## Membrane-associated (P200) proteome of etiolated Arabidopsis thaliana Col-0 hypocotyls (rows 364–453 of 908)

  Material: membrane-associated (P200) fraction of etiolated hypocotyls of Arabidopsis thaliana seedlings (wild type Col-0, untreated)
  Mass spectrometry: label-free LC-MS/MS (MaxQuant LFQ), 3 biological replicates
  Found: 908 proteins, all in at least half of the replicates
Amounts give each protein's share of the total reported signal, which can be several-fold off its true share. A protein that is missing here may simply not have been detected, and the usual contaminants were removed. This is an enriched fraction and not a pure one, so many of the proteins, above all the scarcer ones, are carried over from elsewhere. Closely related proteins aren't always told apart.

{"Rank": 364, "Gene name": "BGAL10", "Name": "Beta-galactosidase 10", "Share (ppm)": 330, "Seen in": "3/3", "Annotated in": "secreted and extracellular space"}
{"Rank": 365, "Gene name": "PMD2", "Name": "Peroxisomal and mitochondrial division factor 2", "Share (ppm)": 330, "Seen in": "3/3", "Annotated in": "mitochondrion"}
{"Rank": 366, "Gene name": "At1g51650", "Name": "ATP synthase subunit epsilon, mitochondrial", "Share (ppm)": 330, "Seen in": "3/3", "Annotated in": "mitochondrion"}
{"Rank": 367, "Gene name": "RPS5A", "Name": "Small ribosomal subunit protein uS7z", "Share (ppm)": 330, "Seen in": "3/3", "Annotated in": ""}
{"Rank": 368, "Gene name": "GRXC4", "Name": "Glutaredoxin-C4", "Share (ppm)": 330, "Seen in": "2/3", "Annotated in": "cytoplasm"}
{"Rank": 369, "Gene name": "RPL18C/RPL18B", "Name": "Large ribosomal subunit protein eL18x", "Share (ppm)": 330, "Seen in": "3/3", "Annotated in": ""}
{"Rank": 370, "Gene name": "AIG2B", "Name": "Protein AIG2 B", "Share (ppm)": 330, "Seen in": "3/3", "Annotated in": ""}
{"Rank": 371, "Gene name": "RPL11B/RPL11A", "Name": "Large ribosomal subunit protein uL5y/uL5x/uL5w", "Share (ppm)": 330, "Seen in": "3/3", "Annotated in": "nucleus and cytoplasm"}
{"Rank": 372, "Gene name": "GSTF2", "Name": "Glutathione S-transferase F2", "Share (ppm)": 330, "Seen in": "3/3", "Annotated in": "cytoplasm and cytosol"}
{"Rank": 373, "Gene name": "COX2", "Name": "Cytochrome c oxidase subunit 2", "Share (ppm)": 320, "Seen in": "3/3", "Annotated in": "mitochondrion"}
{"Rank": 374, "Gene name": "RPS26C/RPS26A/RPS26B", "Name": "Small ribosomal subunit protein eS26x", "Share (ppm)": 320, "Seen in": "3/3", "Annotated in": ""}
{"Rank": 375, "Gene name": "FLA13", "Name": "Fasciclin-like arabinogalactan protein 13", "Share (ppm)": 320, "Seen in": "3/3", "Annotated in": "cell membrane"}
{"Rank": 376, "Gene name": "OEP162", "Name": "Outer envelope pore protein 16-2, chloroplastic", "Share (ppm)": 320, "Seen in": "3/3", "Annotated in": "plastid and chloroplast"}
{"Rank": 377, "Gene name": "At5g02240", "Name": "Uncharacterized protein At5g02240", "Share (ppm)": 320, "Seen in": "3/3", "Annotated in": ""}
{"Rank": 378, "Gene name": "NTR2", "Name": "Thioredoxin reductase 2", "Share (ppm)": 320, "Seen in": "3/3", "Annotated in": "cytoplasm and mitochondrion"}
{"Rank": 379, "Gene name": "AATP2/AATP1", "Name": "ADP,ATP carrier protein 2, chloroplastic", "Share (ppm)": 320, "Seen in": "2/3", "Annotated in": "plastid and chloroplast"}
{"Rank": 380, "Gene name": "At2g21390", "Name": "Coatomer subunit alpha-2", "Share (ppm)": 320, "Seen in": "3/3", "Annotated in": "cytoplasm and Golgi"}
{"Rank": 381, "Gene name": "MSBP1", "Name": "Membrane steroid-binding protein 1", "Share (ppm)": 310, "Seen in": "3/3", "Annotated in": "cell membrane and endosome membrane"}
{"Rank": 382, "Gene name": "TSN1", "Name": "Ribonuclease TUDOR 1", "Share (ppm)": 310, "Seen in": "3/3", "Annotated in": "cytoplasm and cytoplasmic granule"}
{"Rank": 383, "Gene name": "CYP18-3/CYP19-2", "Name": "Peptidyl-prolyl cis-trans isomerase CYP18-3", "Share (ppm)": 310, "Seen in": "3/3", "Annotated in": "cytoplasm"}
{"Rank": 384, "Gene name": "At3g02880", "Name": "Probable inactive receptor kinase At3g02880", "Share (ppm)": 310, "Seen in": "3/3", "Annotated in": "membrane"}
{"Rank": 385, "Gene name": "PP2A4/PP2A3", "Name": "Serine/threonine-protein phosphatase PP2A-4 catalytic subunit", "Share (ppm)": 310, "Seen in": "3/3", "Annotated in": "cytoplasm"}
{"Rank": 386, "Gene name": "At3g61260", "Name": "Uncharacterized protein At3g61260", "Share (ppm)": 310, "Seen in": "3/3", "Annotated in": "cell membrane"}
{"Rank": 387, "Gene name": "At3g26450", "Name": "Major latex protein, putative", "Share (ppm)": 310, "Seen in": "3/3", "Annotated in": ""}
{"Rank": 388, "Gene name": "VHA-B2", "Name": "V-type proton ATPase subunit B2", "Share (ppm)": 310, "Seen in": "3/3", "Annotated in": "vacuole"}
{"Rank": 389, "Gene name": "ARP1", "Name": "Large ribosomal subunit protein uL3z", "Share (ppm)": 310, "Seen in": "3/3", "Annotated in": "cytoplasm"}
{"Rank": 390, "Gene name": "CCaP2", "Name": "Cytosolic calcium-binding protein 2", "Share (ppm)": 310, "Seen in": "2/3", "Annotated in": "cytoplasm and cytosol"}
{"Rank": 391, "Gene name": "RBG2", "Name": "Glycine-rich RNA-binding protein 2, mitochondrial", "Share (ppm)": 310, "Seen in": "3/3", "Annotated in": "mitochondrion and secreted"}
{"Rank": 392, "Gene name": "SBT3.13", "Name": "Subtilisin-like protease SBT3.13", "Share (ppm)": 310, "Seen in": "2/3", "Annotated in": "secreted"}
{"Rank": 393, "Gene name": "CHLP", "Name": "Geranylgeranyl diphosphate reductase, chloroplastic", "Share (ppm)": 300, "Seen in": "3/3", "Annotated in": "plastid and chloroplast"}
{"Rank": 394, "Gene name": "GDH3/GDH1", "Name": "Glycine cleavage system H protein 3, mitochondrial", "Share (ppm)": 300, "Seen in": "3/3", "Annotated in": "mitochondrion"}
{"Rank": 395, "Gene name": "BCA4", "Name": "Beta carbonic anhydrase 4", "Share (ppm)": 300, "Seen in": "2/3", "Annotated in": "cell membrane"}
{"Rank": 396, "Gene name": "RPS3A/RPS3B/RPS3C", "Name": "Small ribosomal subunit protein uS3z", "Share (ppm)": 300, "Seen in": "3/3", "Annotated in": ""}
{"Rank": 397, "Gene name": "RPS10C/RPS10A", "Name": "Small ribosomal subunit protein eS10x", "Share (ppm)": 300, "Seen in": "3/3", "Annotated in": "cytoplasm"}
{"Rank": 398, "Gene name": "PIP1-2", "Name": "Aquaporin PIP1-2", "Share (ppm)": 300, "Seen in": "2/3", "Annotated in": "cell membrane"}
{"Rank": 399, "Gene name": "STR1", "Name": "Thiosulfate/3-mercaptopyruvate sulfurtransferase 1, mitochondrial", "Share (ppm)": 290, "Seen in": "3/3", "Annotated in": "mitochondrion"}
{"Rank": 400, "Gene name": "RPL23AB/RPL23AA", "Name": "Large ribosomal subunit protein uL23y", "Share (ppm)": 290, "Seen in": "3/3", "Annotated in": ""}
{"Rank": 401, "Gene name": "OASA1", "Name": "Cysteine synthase 1", "Share (ppm)": 290, "Seen in": "3/3", "Annotated in": "cytoplasm"}
{"Rank": 402, "Gene name": "PAB1/PAB2", "Name": "Proteasome subunit alpha type-2-A", "Share (ppm)": 290, "Seen in": "3/3", "Annotated in": "cytoplasm and nucleus"}
{"Rank": 403, "Gene name": "LTP2", "Name": "Non-specific lipid-transfer protein 2", "Share (ppm)": 290, "Seen in": "3/3", "Annotated in": ""}
{"Rank": 404, "Gene name": "OST48", "Name": "Dolichyl-diphosphooligosaccharide--protein glycosyltransferase 48 kDa subunit", "Share (ppm)": 290, "Seen in": "3/3", "Annotated in": "endoplasmic reticulum"}
{"Rank": 405, "Gene name": "FTSH2/FTSH8", "Name": "ATP-dependent zinc metalloprotease FTSH 2, chloroplastic", "Share (ppm)": 290, "Seen in": "2/3", "Annotated in": "plastid and chloroplast"}
{"Rank": 406, "Gene name": "RPL30C/RPL30A", "Name": "Large ribosomal subunit protein eL30x", "Share (ppm)": 290, "Seen in": "3/3", "Annotated in": ""}
{"Rank": 407, "Gene name": "NAD7", "Name": "NADH dehydrogenase [ubiquinone] iron-sulfur protein 2", "Share (ppm)": 290, "Seen in": "3/3", "Annotated in": "mitochondrion"}
{"Rank": 408, "Gene name": "ACLB-1/ACLB-2", "Name": "ATP-citrate synthase beta chain protein 1", "Share (ppm)": 280, "Seen in": "3/3", "Annotated in": "cytoplasm and cytosol"}
{"Rank": 409, "Gene name": "At3g12390/At5g13850", "Name": "Nascent polypeptide-associated complex subunit alpha-like protein 1", "Share (ppm)": 280, "Seen in": "3/3", "Annotated in": ""}
{"Rank": 410, "Gene name": "At5g39570", "Name": "Uncharacterized protein At5g39570", "Share (ppm)": 280, "Seen in": "3/3", "Annotated in": ""}
{"Rank": 411, "Gene name": "SAHH2", "Name": "Adenosylhomocysteinase 2", "Share (ppm)": 280, "Seen in": "3/3", "Annotated in": ""}
{"Rank": 412, "Gene name": "ALDH3F1", "Name": "Aldehyde dehydrogenase family 3 member F1", "Share (ppm)": 280, "Seen in": "3/3", "Annotated in": ""}
{"Rank": 413, "Gene name": "COX6B-2/COX6B-3", "Name": "Cytochrome c oxidase subunit 6b-2", "Share (ppm)": 280, "Seen in": "2/3", "Annotated in": "mitochondrion"}
{"Rank": 414, "Gene name": "IGMT5", "Name": "Indole glucosinolate O-methyltransferase 5", "Share (ppm)": 280, "Seen in": "3/3", "Annotated in": ""}
{"Rank": 415, "Gene name": "At1g09310", "Name": "T31J12.3 protein", "Share (ppm)": 270, "Seen in": "3/3", "Annotated in": ""}
{"Rank": 416, "Gene name": "LFNR2", "Name": "Ferredoxin--NADP reductase, leaf isozyme 2, chloroplastic", "Share (ppm)": 270, "Seen in": "3/3", "Annotated in": "plastid and chloroplast"}
{"Rank": 417, "Gene name": "ADF4", "Name": "Actin-depolymerizing factor 4", "Share (ppm)": 270, "Seen in": "3/3", "Annotated in": "cytoplasm and cytoskeleton"}
{"Rank": 418, "Gene name": "PH1", "Name": "Pleckstrin homology domain-containing protein 1", "Share (ppm)": 270, "Seen in": "3/3", "Annotated in": "cytoplasm"}
{"Rank": 419, "Gene name": "CYP20-3", "Name": "Peptidyl-prolyl cis-trans isomerase CYP20-3, chloroplastic", "Share (ppm)": 270, "Seen in": "3/3", "Annotated in": "plastid and chloroplast"}
{"Rank": 420, "Gene name": "CFBP1", "Name": "Fructose-1,6-bisphosphatase 1, chloroplastic", "Share (ppm)": 270, "Seen in": "3/3", "Annotated in": "plastid and chloroplast"}
{"Rank": 421, "Gene name": "At5g28840", "Name": "GDP-mannose 3,5-epimerase", "Share (ppm)": 270, "Seen in": "3/3", "Annotated in": ""}
{"Rank": 422, "Gene name": "At1g65270", "Name": "ER membrane protein complex subunit 10", "Share (ppm)": 270, "Seen in": "3/3", "Annotated in": ""}
{"Rank": 423, "Gene name": "PSBS", "Name": "Photosystem II 22 kDa protein, chloroplastic", "Share (ppm)": 270, "Seen in": "3/3", "Annotated in": "plastid and chloroplast"}
{"Rank": 424, "Gene name": "TIF3H1", "Name": "Eukaryotic translation initiation factor 3 subunit H", "Share (ppm)": 270, "Seen in": "3/3", "Annotated in": "cytoplasm"}
{"Rank": 425, "Gene name": "PER57", "Name": "Peroxidase 57", "Share (ppm)": 270, "Seen in": "3/3", "Annotated in": "secreted"}
{"Rank": 426, "Gene name": "SMT1", "Name": "Cycloartenol-C-24-methyltransferase", "Share (ppm)": 270, "Seen in": "3/3", "Annotated in": ""}
{"Rank": 427, "Gene name": "GRF7", "Name": "14-3-3-like protein GF14 nu", "Share (ppm)": 270, "Seen in": "3/3", "Annotated in": "nucleus and cytoplasm"}
{"Rank": 428, "Gene name": "VHA-F", "Name": "V-type proton ATPase subunit F", "Share (ppm)": 270, "Seen in": "3/3", "Annotated in": "vacuole"}
{"Rank": 429, "Gene name": "NDK1", "Name": "Nucleoside diphosphate kinase 1", "Share (ppm)": 270, "Seen in": "3/3", "Annotated in": "peroxisome and nucleus"}
{"Rank": 430, "Gene name": "RPL12A/RPL12B/RPL12C", "Name": "Large ribosomal subunit protein uL11z", "Share (ppm)": 270, "Seen in": "3/3", "Annotated in": ""}
{"Rank": 431, "Gene name": "At3g11400", "Name": "Eukaryotic translation initiation factor 3 subunit like protein", "Share (ppm)": 270, "Seen in": "3/3", "Annotated in": ""}
{"Rank": 432, "Gene name": "SMT2", "Name": "24-methylenesterol C-methyltransferase 2", "Share (ppm)": 270, "Seen in": "3/3", "Annotated in": ""}
{"Rank": 433, "Gene name": "LRX4", "Name": "Leucine-rich repeat extensin-like protein 4", "Share (ppm)": 260, "Seen in": "3/3", "Annotated in": "secreted and cell wall"}
{"Rank": 434, "Gene name": "SPR1", "Name": "Protein SPIRAL1", "Share (ppm)": 260, "Seen in": "2/3", "Annotated in": "cytoplasm and cytoskeleton"}
{"Rank": 435, "Gene name": "DSK2A/DSK2B", "Name": "Ubiquitin domain-containing protein DSK2a", "Share (ppm)": 260, "Seen in": "3/3", "Annotated in": "nucleus and cytoplasm"}
{"Rank": 436, "Gene name": "SDH6", "Name": "Succinate dehydrogenase subunit 6, mitochondrial", "Share (ppm)": 260, "Seen in": "3/3", "Annotated in": "mitochondrion"}
{"Rank": 437, "Gene name": "PLDALPHA2", "Name": "Phospholipase D alpha 2", "Share (ppm)": 260, "Seen in": "3/3", "Annotated in": "cytoplasm and membrane"}
{"Rank": 438, "Gene name": "AKR2A", "Name": "Ankyrin repeat domain-containing protein 2A", "Share (ppm)": 260, "Seen in": "3/3", "Annotated in": "cytoplasm and nucleus"}
{"Rank": 439, "Gene name": "THFS", "Name": "Formate--tetrahydrofolate ligase", "Share (ppm)": 260, "Seen in": "3/3", "Annotated in": ""}
{"Rank": 440, "Gene name": "At2g47780", "Name": "REF/SRPP-like protein At2g47780", "Share (ppm)": 250, "Seen in": "3/3", "Annotated in": ""}
{"Rank": 441, "Gene name": "PRXIIF", "Name": "Peroxiredoxin-2F, mitochondrial", "Share (ppm)": 250, "Seen in": "3/3", "Annotated in": "mitochondrion"}
{"Rank": 442, "Gene name": "RPL7B", "Name": "Large ribosomal subunit protein uL30y", "Share (ppm)": 250, "Seen in": "3/3", "Annotated in": ""}
{"Rank": 443, "Gene name": "WPP2/WPP1", "Name": "WPP domain-containing protein 2", "Share (ppm)": 250, "Seen in": "3/3", "Annotated in": "nucleus and cytoplasm"}
{"Rank": 444, "Gene name": "At5g20950", "Name": "Beta-D-glucan exohydrolase-like protein", "Share (ppm)": 250, "Seen in": "3/3", "Annotated in": ""}
{"Rank": 445, "Gene name": "PAB2", "Name": "Polyadenylate-binding protein 2", "Share (ppm)": 250, "Seen in": "3/3", "Annotated in": "cytoplasm and nucleus"}
{"Rank": 446, "Gene name": "At1g30630/At2g34840", "Name": "Coatomer subunit epsilon-1", "Share (ppm)": 250, "Seen in": "3/3", "Annotated in": "cytoplasm and Golgi"}
{"Rank": 447, "Gene name": "CPN10-2", "Name": "10 kDa chaperonin 2, chloroplastic", "Share (ppm)": 250, "Seen in": "3/3", "Annotated in": "plastid and chloroplast"}
{"Rank": 448, "Gene name": "At1g60710/AGD2", "Name": "Probable aldo-keto reductase 4", "Share (ppm)": 250, "Seen in": "3/3", "Annotated in": ""}
{"Rank": 449, "Gene name": "RPL28A", "Name": "Large ribosomal subunit protein eL28z", "Share (ppm)": 250, "Seen in": "2/3", "Annotated in": "cytoplasm and nucleus"}
{"Rank": 450, "Gene name": "RPL22C", "Name": "Large ribosomal subunit protein eL22y", "Share (ppm)": 250, "Seen in": "3/3", "Annotated in": ""}
{"Rank": 451, "Gene name": "ATX1", "Name": "Copper transport protein ATX1", "Share (ppm)": 250, "Seen in": "3/3", "Annotated in": "cytoplasm and cytosol"}
{"Rank": 452, "Gene name": "At3g55410", "Name": "2-oxoglutarate dehydrogenase, E1 subunit-like protein", "Share (ppm)": 250, "Seen in": "3/3", "Annotated in": ""}
{"Rank": 453, "Gene name": "SSL8", "Name": "Protein STRICTOSIDINE SYNTHASE-LIKE 8", "Share (ppm)": 250, "Seen in": "3/3", "Annotated in": "vacuole"}